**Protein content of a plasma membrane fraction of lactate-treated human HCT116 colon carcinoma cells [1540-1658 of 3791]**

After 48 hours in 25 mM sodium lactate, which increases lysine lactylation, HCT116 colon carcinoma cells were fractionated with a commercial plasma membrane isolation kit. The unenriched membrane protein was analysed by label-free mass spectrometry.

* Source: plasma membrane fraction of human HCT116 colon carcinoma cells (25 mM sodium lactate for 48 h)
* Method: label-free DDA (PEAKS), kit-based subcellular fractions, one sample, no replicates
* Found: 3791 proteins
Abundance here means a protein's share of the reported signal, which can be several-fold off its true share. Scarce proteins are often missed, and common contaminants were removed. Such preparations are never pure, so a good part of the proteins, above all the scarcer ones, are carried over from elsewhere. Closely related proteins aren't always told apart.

gene	abundance (ppm)	annotated in
AP3S1	48	Golgi and cytoplasmic vesicle membrane
BAG6	48	cytoplasm and cytosol
UBE2I	48	nucleus and cytoplasm
ADSL	47	
SMAGP	47	cell membrane and cytoplasmic vesicle membrane
CLTCL1	47	cytoplasmic vesicle membrane and membrane
CDV3	47	cytoplasm
EBNA1BP2	47	nucleus and nucleolus
MALL	47	membrane
SPPL2A	47	late endosome membrane and lysosome
NGFR	47	cell membrane and cytoplasm
CNNM3	47	cell membrane
MTHFD1L	47	mitochondrion
INF2	47	cytoplasm and perinuclear region
TMX2	47	endoplasmic reticulum and mitochondrion
TOLLIP	47	cytoplasm and endosome
GMFB	46	
SGTA	46	cytoplasm and nucleus
RAP1A	46	cell membrane and cytoplasm
BZW2	46	cytoplasm
VPS4B	46	late endosome membrane
ACAD9	46	mitochondrion
HMGB3	46	nucleus and chromosome
HNRNPH3	46	nucleus
SNU13	46	nucleus and nucleolus
GPRIN1	46	cell membrane and cell projection
SRP54	46	nucleus and cytoplasm
SHTN1	45	perikaryon and cell projection
ERGIC1	45	endoplasmic reticulum and Golgi
PRKCD	45	cytoplasm and perinuclear region
RBM8A	45	nucleus and cytoplasm
FAM98B	45	nucleus and cytoplasm
MCM5	45	nucleus and chromosome
DDAH1	45	
ATP6V1D	45	membrane and cytoplasmic vesicle
CISD1	45	mitochondrion
VCPIP1	45	nucleus and cytoplasm
VPS28	45	cell membrane and late endosome membrane
EPS15L1	45	cell membrane and nucleus
SRRM1	45	nucleus
CYB5A	45	endoplasmic reticulum and microsome membrane
GOLM2	45	membrane
HIP1R	45	cytoplasm and perinuclear region
CUL2	45	nucleus
CDC42BPB	45	cytoplasm and cell membrane
ACACA	45	cytoplasm and cytosol
CHMP6	45	endomembrane system and endosome membrane
EIF1	45	cytoplasm
ABHD11	44	mitochondrion
COX7C	44	mitochondrion
CSDE1	44	cytoplasm and stress granule
RFC1	44	nucleus
SAFB	44	nucleus
NUP93	44	nucleus and nuclear pore complex
EEF1E1	44	cytoplasm and cytosol
DRG1	44	nucleus and cytoplasm
SNRPA	44	nucleus
OSTC	44	endoplasmic reticulum and membrane
UACA	44	nucleus and cytoplasm
PSMB2	43	cytoplasm and nucleus
SPG21	43	cytoplasm and cytosol
ARPC5	43	cytoplasm and cytoskeleton
DNAJC11	43	mitochondrion
CMTM6	43	cell membrane and early endosome membrane
P0DOX7	43	secreted and cell membrane
AP3M1	43	Golgi and cytoplasmic vesicle membrane
NDUFAF2	43	mitochondrion
SLC30A7	43	Golgi and cytoplasmic vesicle
CAPN5	43	
POTEJ	43	
PPP1R12A	43	cytoplasm and cytoskeleton
ADRM1	43	cytoplasm and nucleus
VBP1	43	cytoplasm and nucleus
RRAGA	43	cytoplasm and nucleus
PTCD3	43	mitochondrion
TRIOBP	43	nucleus and cytoplasm
TUBA4A	43	cytoplasm and cytoskeleton
MYO18A	43	Golgi and cytoplasm
HNRNPH2	43	nucleus and nucleoplasm
MRPL37	43	mitochondrion
SRSF5	43	nucleus
GAR1	43	nucleus and nucleolus
SEC63	43	endoplasmic reticulum
NENF	43	secreted and extracellular space
GOLGA7	42	Golgi
RFC5	42	nucleus
SLIT1	42	secreted
CARHSP1	42	cytoplasm and p-body
SDC1	42	membrane and secreted
ATAD3B	42	mitochondrion
MTCH1	42	mitochondrion
HNRNPLL	42	
AREG	42	membrane
MRPS27	42	cytoplasm and mitochondrion
RAI14	42	cytoplasm and cytoskeleton
DDX42	42	cytoplasm and nucleus
BPNT2	42	Golgi
SEZ6L2	42	cell membrane and endoplasmic reticulum
MAP2K2	42	cytoplasm and membrane
DDX46	42	nucleus and cajal body
NFXL1	42	membrane
UBR4	42	cytoplasm and cytoskeleton
SEC23IP	42	cytoplasmic vesicle and copii-coated vesicle membrane
CHCHD6	42	mitochondrion
MSI2	42	cytoplasm
PDZD11	42	secreted and cytoplasm
ARFIP1	42	Golgi
TAPBP	42	endoplasmic reticulum
NAPG	41	membrane and Golgi
CUTA	41	
GFM2	41	mitochondrion
TNFRSF10A	41	cell membrane and membrane raft
ATP1A2	41	membrane and cell membrane
GOLGA2	41	Golgi and endoplasmic reticulum
COPZ1	41	cytoplasm and Golgi
SYT7	41	cell membrane and presynaptic cell membrane
SLC5A6	41	cell membrane and apical cell membrane
MCM4	41	nucleus and chromosome
DDX18	41	nucleus and nucleolus